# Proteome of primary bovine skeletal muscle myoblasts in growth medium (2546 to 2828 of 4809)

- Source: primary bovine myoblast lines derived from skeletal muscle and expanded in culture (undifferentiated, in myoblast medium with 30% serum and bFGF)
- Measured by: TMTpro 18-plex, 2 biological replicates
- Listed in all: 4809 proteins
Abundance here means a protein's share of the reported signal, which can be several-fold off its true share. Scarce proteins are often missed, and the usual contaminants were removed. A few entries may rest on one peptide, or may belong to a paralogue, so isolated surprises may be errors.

gene name	accession	protein name	amount (ppm)
YIF1B	E1BGG4	Yip1 interacting factor homolog B, membrane trafficking protein	45
EML3	F6RJ80	EMAP like 3	45
MAP1A	A0A3Q1M9Z4	Microtubule associated protein 1A	45
WASHC2A	F1MTG3	CAP-ZIP_m domain-containing protein	45
RTF1	F1N6E9	RTF1 homolog, Paf1/RNA polymerase II complex component	45
SGTA	Q32LM2	Small glutamine-rich tetratricopeptide repeat-containing protein alpha	45
UGGT2	F1MSL9	UDP-glucose glycoprotein glucosyltransferase 2	45
TEX10	F1MND3	Testis expressed 10	45
LUC7L3	Q3SX41	Luc7-like protein 3	45
CEBPZ	F1MHM7	CCAAT enhancer binding protein zeta	45
ATP6V0A2	O97681	V-type proton ATPase 116 kDa subunit a 2	45
RDH11	E1BM93	Retinol dehydrogenase 11	45
PPIL1	Q5E992	Peptidyl-prolyl cis-trans isomerase-like 1	45
UTP18	F6RRI7	UTP18 small subunit processome component	45
PLRG1	Q2KID6	Pleiotropic regulator 1	45
RAB9A	Q08DW1	RAB9A, member RAS oncogene family	45
CKM	Q9XSC6	Creatine kinase M-type	45
ERMP1	A0A3Q1M5Z7	Endoplasmic reticulum metallopeptidase 1	45
ASF1A	Q2KIG1	Histone chaperone ASF1A	45
PTGFRN	F1MT41	Prostaglandin F2 receptor inhibitor	45
RABL3	Q32LJ6	Rab-like protein 3	45
OSTC	Q2KID7	Oligosaccharyltransferase complex subunit OSTC	45
GALNT7	A0A3Q1MN70	Polypeptide N-acetylgalactosaminyltransferase	45
RBKS	E1BJH7	Ribokinase	45
A0A3Q1MDZ9	A0A3Q1MDZ9	Charged multivesicular body protein 1A	45
PDLIM3	A0A3Q1LYV9	PDZ and LIM domain protein 3	45
PSMB10	Q3T0T1	Proteasome subunit beta type-10	45
A0A3Q1N9Y5	A0A3Q1N9Y5	Sulfhydryl oxidase	45
SETD3	A0A3Q1MF12	Protein-histidine N-methyltransferase	45
YLPM1	E1BGC5	YLP motif containing 1	45
SEPTIN5	Q0VC68	Septin-5	45
IGF2BP2	A0A3Q1MM04	Insulin like growth factor 2 mRNA binding protein 2	45
CLUH	E1BIA7	Clustered mitochondria protein homolog	44
ARHGAP35	E1B801	Rho GTPase activating protein 35	44
PTPN2	A0A3Q1MPM2	Tyrosine-protein phosphatase non-receptor type	44
SLC4A1AP	A0A3Q1M621	FHA domain-containing protein	44
BASP1	P80724	Brain acid soluble protein 1	44
NOL7	Q3SZ46	Nucleolar protein 7	44
UBR4	E1BHT5	Ubiquitin protein ligase E3 component n-recognin 4	44
DCAF8	F1N3H0	WD_REPEATS_REGION domain-containing protein	44
FBN1	P98133	Fibrillin-1	44
APCS	Q3T004	Serum amyloid P-component	44
MTREX	A6H714	Mtr4 exosome RNA helicase	44
DDX56	Q3SZ40	Probable ATP-dependent RNA helicase DDX56	44
FKBP5	G3MXV0	Peptidylprolyl isomerase	44
GPS1	A0A3Q1ME43	G protein pathway suppressor 1	44
FMOD	P13605	Fibromodulin	44
BROX	F1MU85	BRO1 domain and CAAX motif containing	44
RTN4IP1	Q0VC50	NAD(P)H oxidoreductase RTN4IP1, mitochondrial	44
EPN2	A0A3Q1MSK9	Epsin 2	44
CNOT1	F1MHU9	CCR4-NOT transcription complex subunit 1	44
A0A3Q1M099	A0A3Q1M099	Nucleoporin 205	44
PELO	Q58DV0	Protein pelota homolog	44
U2SURP	F1MHP1	U2 snRNP associated SURP domain containing	44
TMED1	Q2TBK5	Transmembrane emp24 domain-containing protein 1	44
CPSF3	P79101	Cleavage and polyadenylation specificity factor subunit 3	44
CLCC1	Q1LZF8	Chloride channel CLIC-like protein 1	44
HECTD1	E1BLD1	HECT domain E3 ubiquitin protein ligase 1	44
EXOG	E1BAZ9	Exo/endonuclease G	44
AACS	F1N412	Acetoacetyl-CoA synthetase	44
IFIT5	Q17QZ9	Interferon-induced protein with tetratricopeptide repeats 5	44
RIC1	A0A3Q1LYZ0	RIC1 homolog, RAB6A GEF complex partner 1	44
FTO	A5D798	FTO alpha-ketoglutarate dependent dioxygenase	44
GIT2	E1BI41	GIT ArfGAP 2	44
TMEM186	Q5EA03	Transmembrane protein 186	44
DHX30	Q2NKY8	ATP-dependent RNA helicase DHX30	44
COQ3	F1N5A4	Ubiquinone biosynthesis O-methyltransferase, mitochondrial	44
SRP19	Q3ZBG7	Signal recognition particle 19 kDa protein	44
PPOX	P56602	Protoporphyrinogen oxidase	44
DDX50	A0A3Q1MFA6	DExD-box helicase 50	44
CDC42BPA	A0A3Q1LL59	Non-specific serine/threonine protein kinase	44
MYO6	E1BPK6	Unconventional myosin-VI	44
UTP15	A7MB12	U3 small nucleolar RNA-associated protein 15 homolog	44
CYBRD1	F1MLZ1	Cytochrome b reductase 1	44
ZNF638	E1BJV5	Zinc finger protein 638	44
A0A3Q1M066	A0A3Q1M066	Calcium/calmodulin dependent protein kinase II gamma	44
FUT8	A0A3Q1NJK6	Alpha-(1,6)-fucosyltransferase	44
TLR3	Q5TJ59	Toll-like receptor 3	43
PRIM1	A0A3Q1MF00	DNA primase	43
MRPS30	P82924	Large ribosomal subunit protein mL65	43
ADAR	A0A3Q1LRE3	Adenosine deaminase RNA specific	43
CDK9	Q5EAB2	Cyclin-dependent kinase 9	43
SUPT6H	A0A3Q1LVF3	Transcription elongation factor spt6	43
TBC1D2B	F1MC26	TBC1 domain family member 2B	43
MRPL4	Q32PI6	Large ribosomal subunit protein uL4m	43
A0A3Q1LY05	A0A3Q1LY05	Tight junction protein 2	43
ECI1	F1MTT7	Enoyl-CoA delta isomerase 1	43
DOCK7	F1N3L7	Dedicator of cytokinesis 7	43
TPPP3	Q3ZCC8	Tubulin polymerization-promoting protein family member 3	43
DBT	P11181	Lipoamide acyltransferase component of branched-chain alpha-keto acid dehydrogenase complex, mitochondrial	43
PALM2	F1N1T3	AKAP2_C domain-containing protein	43
DIABLO	Q2NL36	Diablo IAP-binding mitochondrial protein	43
SAP30BP	A0A3Q1LZK2	SAP30 binding protein	43
POLR1E	Q3SZ29	Polymerase (RNA) I polypeptide E, 53kDa	43
NUP107	E1BDU0	Nuclear pore complex protein	43
DNAJC13	F1MDR7	DnaJ heat shock protein family (Hsp40) member C13	43
CSTF1	A0JN63	Cleavage stimulation factor subunit 1	43
CC2D1B	F1N7R5	Coiled-coil and C2 domain containing 1B	43
DIMT1	Q2KHT8	Dimethyladenosine transferase	43
SEPTIN10	Q2KJB1	Septin-10	43
TARS2	F1MX06	Threonyl-tRNA synthetase 2, mitochondrial	43
FILIP1L	F1MJB0	Filamin A interacting protein 1 like	43
GGA1	F1MEP7	Golgi associated, gamma adaptin ear containing, ARF binding protein 1	43
NOP53	F6QFI8	NOP53 ribosome biogenesis factor	43
ADSS2	A7MBG0	Adenylosuccinate synthetase isozyme 2	43
CD46	A0A3Q1LW07	Membrane cofactor protein	43
ARMC8	Q2KI54	Armadillo repeat-containing protein 8	43
SNRPG	Q3ZBL0	Small nuclear ribonucleoprotein G	43
CEP170	A0A3Q1LX50	Centrosomal protein 170	43
RBM26	A0A3Q1LX11	RNA binding motif protein 26	43
RAB34	A0A3Q1LX70	Ras-related protein Rab-34	43
TCERG1	A0A3Q1LFP0	Transcription elongation regulator 1	43
SLC12A2	A0A3Q1LSK1	Solute carrier family 12 member 2	43
CTDNEP1	Q1RMV9	CTD nuclear envelope phosphatase 1	43
SLC12A9	A0A3Q1LNU9	Solute carrier family 12 member 9	43
A0A3Q1LZU7	A0A3Q1LZU7	Sperm antigen with calponin homology and coiled-coil domains 1	43
TRAPPC2L	A6H7F7	Trafficking protein particle complex subunit 2-like protein	43
DHX37	E1BNQ2	DEAH-box helicase 37	42
A0A3Q1MG84	A0A3Q1MG84	Neuropilin	42
LIG1	A0A3S5ZPU0	DNA ligase	42
PITRM1	F1MFA3	Pitrilysin metallopeptidase 1	42
SNX4	A1A4L0	Sorting nexin-4	42
PTPN1	A6QQN2	Tyrosine-protein phosphatase non-receptor type	42
XPO7	A0A3Q1MPR1	Exportin 7	42
TRIM4	A0A3Q1LVT3	Tripartite motif containing 4	42
ABHD2	Q5EA42	Monoacylglycerol lipase ABHD2	42
CAVIN4	A5PJI6	Caveolae-associated protein 4	42
RBM22	Q3B7L8	Pre-mRNA-splicing factor RBM22	42
TMEM160	Q24JY6	Transmembrane protein 160	42
ZC3H14	Q3ZC82	Zinc finger CCCH domain-containing protein 14	42
GPR107	F1MT29	G protein-coupled receptor 107	42
PPP4C	A6H772	Serine/threonine-protein phosphatase 4 catalytic subunit	42
PRKAA1	F1MBG5	Non-specific serine/threonine protein kinase	42
GHDC	F1MRP0	GH3 domain containing	42
SCCPDH	Q3T067	Saccharopine dehydrogenase-like oxidoreductase	42
PHF5A	A4FV59	PHD finger protein 5A	42
PRPF6	Q2KJJ0	Pre-mRNA-processing factor 6	42
MMUT	Q9GK13	Methylmalonyl-CoA mutase, mitochondrial	42
UTP25	A7YWC9	LOC510385 protein	42
SLC7A5	Q9TU26	Blood-brain barrier large neutral amino acid transporter	42
MYO1E	F1MQ65	Myosin IE	42
SLC25A13	A0A3Q1MJF5	Solute carrier family 25 member 13	42
A4IFR8	A4IFR8	UPF0561 protein C2orf68 homolog	42
SCYL1	F1MVK2	N-terminal kinase-like protein	42
GTF2B	Q2KIN8	Transcription initiation factor IIB	42
TRNT1	Q1RML6	tRNA nucleotidyl transferase 1	42
TPST2	A0A3Q1M7S6	Protein-tyrosine sulfotransferase	42
RAB33B	A4FUD7	RAB33B protein	42
SAMHD1	Q0VCA5	Deoxynucleoside triphosphate triphosphohydrolase SAMHD1	42
AMPD2	A0A3Q1M723	AMP deaminase	42
USE1	F6QDZ3	Vesicle transport protein USE1	42
A0A3Q1LUB6	A0A3Q1LUB6	Myosin VA	41
FOXK2	A0A3Q1M036	Forkhead box K2	41
CPNE8	A5D784	CPNE8 protein	41
GOLGA2	A0A3Q1LTM9	Golgin A2	41
ARPIN	Q17QU3	Arpin	41
GOLM2	A2VE10	Protein GOLM2	41
UTP4	A0A3Q1NJN2	UTP4 small subunit processome component	41
ARPC5	Q3SYX9	Actin-related protein 2/3 complex subunit 5	41
PRPF3	F2Z4C4	U4/U6 small nuclear ribonucleoprotein Prp3	41
XRCC6	F1MMD5	X-ray repair cross complementing 6	41
MPG	F1MKN2	N-methylpurine DNA glycosylase	41
A0A3Q1MCY4	A0A3Q1MCY4	Cordon-bleu WH2 repeat protein like 1	41
RPA2	Q2KI86	Replication protein A2	41
NUDT14	Q05B60	Uridine diphosphate glucose pyrophosphatase NUDT14	41
RELA	A1XG22	NF-kappaB transcription factor p65 subunit	41
UPF1	E1BEK9	UPF1 RNA helicase and ATPase	41
LSG1	Q2YDM7	Large subunit GTPase 1 homolog	41
NCOR2	A0A3Q1M6W0	Nuclear receptor corepressor 2	41
UQCC2	Q3SZ13	Ubiquinol-cytochrome c reductase complex assembly factor 2	41
PARVB	A6QLQ6	PARVB protein	41
EMC2	Q5E993	ER membrane protein complex subunit 2	41
RFC1	A0A3Q1M5T3	Replication factor C subunit 1	41
E1BJ42	E1BJ42	ZP domain-containing protein	41
FECH	P22600	Ferrochelatase, mitochondrial	41
ZDHHC6	Q2HJ95	Palmitoyltransferase ZDHHC6	41
E1BN14	E1BN14	G-patch domain and KOW motifs	41
MRPL24	Q3SYS0	Large ribosomal subunit protein uL24m	41
IPO11	E1BEW3	Importin 11	41
HSPA14	Q2YDD0	Heat shock 70 kDa protein 14	41
INPP1	P21327	Inositol polyphosphate 1-phosphatase	41
TBC1D24	Q29RJ2	TBC1 domain family member 24	41
RHBDF2	E1BLR4	Rhomboid 5 homolog 2	41
DPP9	E1BI31	Dipeptidyl peptidase 9	41
MSRA	P54149	Mitochondrial peptide methionine sulfoxide reductase	41
FYN	A0JNB0	Tyrosine-protein kinase Fyn	41
RTF2	Q0VCR1	Replication termination factor 2	41
UAP1	F1MJP7	UDP-N-acetylglucosamine pyrophosphorylase 1	41
ENDOG	P38447	Endonuclease G, mitochondrial	41
DCAF13	F1MVI8	DDB1 and CUL4 associated factor 13	41
POLR2H	F2Z4H3	DNA-directed RNA polymerases I, II, and III subunit RPABC3	41
CDK11B	F1N5K1	Protein kinase domain-containing protein	41
A0A3Q1LRX5	A0A3Q1LRX5	LSM6 homolog, U6 small nuclear RNA and mRNA degradation associated	41
PPP1R8	A4FUE1	Nuclear inhibitor of protein phosphatase 1	41
A0A3Q1MRN2	A0A3Q1MRN2	AXL receptor tyrosine kinase	40
RABGEF1	O18973	Rab5 GDP/GTP exchange factor	40
YTHDF3	A0A3Q1LRG7	YTH N6-methyladenosine RNA binding protein 3	40
ASS1	P14568	Argininosuccinate synthase	40
ARMC1	Q3ZBE1	Armadillo repeat-containing protein 1	40
A0A3Q1LTW6	A0A3Q1LTW6	PCF11 cleavage and polyadenylation factor subunit	40
ABHD14B	A7YY28	Putative protein-lysine deacylase ABHD14B	40
ZCCHC24	E1BIP9	Zinc finger CCHC-type containing 24	40
CCAR1	E1BJ81	SAP domain-containing protein	40
SAE1	A2VE14	SUMO-activating enzyme subunit 1	40
PTPN11	F1N339	Tyrosine-protein phosphatase non-receptor type	40
KDM1A	A0A3Q1MRF1	Lysine-specific histone demethylase	40
ATP2A1	Q0VCY0	Sarcoplasmic/endoplasmic reticulum calcium ATPase 1	40
FMNL3	E1B718	Formin like 3	40
TAB1	A0A3Q1LT51	TGF-beta activated kinase 1 (MAP3K7) binding protein 1	40
CTR9	F1N4V2	CTR9 homolog, Paf1/RNA polymerase II complex component	40
RMDN1	Q32KL4	Regulator of microtubule dynamics protein 1	40
TSR1	F1MSR6	TSR1 ribosome maturation factor	40
ATL2	A0A3Q1LP31	Atlastin GTPase 2	40
GPD1L	A6QQR7	Glycerol-3-phosphate dehydrogenase	40
VAT1L	Q29RL6	Vesicle amine transport 1 like	40
NLE1	Q58D20	Notchless protein homolog 1	40
A0A3Q1M1S4	A0A3Q1M1S4	DENN domain containing 4C	40
PRKAR2B	P31322	cAMP-dependent protein kinase type II-beta regulatory subunit	40
ACP6	A6H757	Lysophosphatidic acid phosphatase type 6	40
DYRK1A	A0A3Q1LNU2	Dual specificity tyrosine phosphorylation regulated kinase 1A	40
SDAD1	A5D7C2	Protein SDA1 homolog	40
MRPS16	P82915	Small ribosomal subunit protein bS16m	40
PCCA	A0A3Q1LUQ7	Propionyl-CoA carboxylase subunit alpha	40
FNDC3A	A0A3Q1LW57	Fibronectin type III domain containing 3A	40
SNF8	A0A3Q1MMK5	Vacuolar-sorting protein SNF8	40
ASH2L	E1BEP4	ASH2 like, histone lysine methyltransferase complex subunit	40
RBM19	A0A3Q1NGX1	RNA binding motif protein 19	40
A0A3Q1LZR9	A0A3Q1LZR9	Uncharacterized protein	40
ANXA7	P20072	Annexin A7	40
FAT1	A0A3Q1LJZ4	FAT atypical cadherin 1	40
RFC5	Q32PI3	Replication factor C (Activator 1) 5, 36.5kDa	40
INTS6	A0A3Q1LW42	Integrator complex subunit 6	40
A0A3Q1LH49	A0A3Q1LH49	ArfGAP with coiled-coil, ankyrin repeat and PH domains 2	40
PPP4R3A	F6R1L1	Protein phosphatase 4 regulatory subunit 3A	40
A0A3Q1LH98	A0A3Q1LH98	Gamma-tubulin complex component	40
DCUN1D1	A0A3Q1MAB7	DCN1-like protein	40
RAB43	A0A3Q1M591	RAB43, member RAS oncogene family	40
ACOT2	A6QQA9	ACOT2 protein	40
ITPR1	F1MX21	Inositol 1,4,5-trisphosphate receptor type 1	40
MACF1	F1N6H4	Microtubule actin crosslinking factor 1	40
TACC1	A0A3Q1LSQ0	Transforming acidic coiled-coil containing protein 1	40
YARS2	A5D7G0	Tyrosine--tRNA ligase	40
CAMK1D	F1N063	Calcium/calmodulin dependent protein kinase ID	39
ALDOC	A0A3S5ZPB0	Fructose-bisphosphate aldolase	39
FMR1	A0A3Q1LTS1	Fragile X mental retardation 1	39
ABCF3	A4FUE2	ABCF3 protein	39
COL18A1	A8E654	COL18A1 protein	39
PBDC1	F1MV85	Polysaccharide biosynthesis domain containing 1	39
HPF1	A2VDY4	Histone PARylation factor 1	39
TMEM30A	Q17QL5	Cell cycle control protein 50A	39
RBM10	A0A3Q1MJU5	RNA binding motif protein 10	39
CBR4	A4IFA7	3-oxoacyl-[acyl-carrier-protein] reductase	39
MCCC1	A0A3Q1LRD6	Methylcrotonoyl-CoA carboxylase 1	39
VTI1B	Q2KIU0	Vesicle transport through interaction with t-SNAREs homolog 1B	39
NBN	F6PSE2	Nibrin	39
SFXN1	Q5E9M8	Sideroflexin-1	39
EMG1	F1N532	EMG1 N1-specific pseudouridine methyltransferase	39
SEC13	Q3ZCC9	Protein SEC13 homolog	39
NRAS	A5D7R9	NRAS protein	39
KNTC1	E1BBQ0	Kinetochore associated 1	39
SMAD5	A0A3Q1M3K3	Mothers against decapentaplegic homolog	39
RCN2	Q0VCQ9	Reticulocalbin 2	39
LMOD1	A4IFK3	LMOD1 protein	39
MAN2A1	F1N7T2	Alpha-mannosidase	39
RAB2B	E1BC58	RAB2B, member RAS oncogene family	39
MRPS25	P82669	Small ribosomal subunit protein mS25	39
TBCD	Q28205	Tubulin-specific chaperone D	39
CUX1	F1N693	Homeobox protein cut-like	39
LLGL1	A1A4K4	Lethal giant larvae homolog 1 (Drosophila)	39
A0A3Q1M3Y4	A0A3Q1M3Y4	Pleckstrin homology domain containing A5	39
SRFBP1	Q05B65	Serum response factor-binding protein 1	39
PPP6R1	G3N214	Protein phosphatase 6 regulatory subunit 1	39
EEFSEC	A3KN48	EEFSEC protein	39
SENP3	E1BKE9	ULP_PROTEASE domain-containing protein	39
A0A3Q1M0M5	A0A3Q1M0M5	Transmembrane protein 161A	39
HMOX2	F1MTY9	Heme oxygenase 2	39
CYP51A1	Q4PJW3	Lanosterol 14-alpha demethylase	39
AKAP12	A0A3Q1MSB2	A-kinase anchoring protein 12	39
CSNK1G1	A7E3X2	Casein kinase I isoform gamma-1	39
SERINC3	A4FUZ5	Serine incorporator 3	39
NDC1	A0A3Q1LVB4	NDC1 transmembrane nucleoporin	39
RIOX1	A5PK74	Ribosomal oxygenase 1	39
ELOVL5	Q2KJD9	Very long chain fatty acid elongase 5	39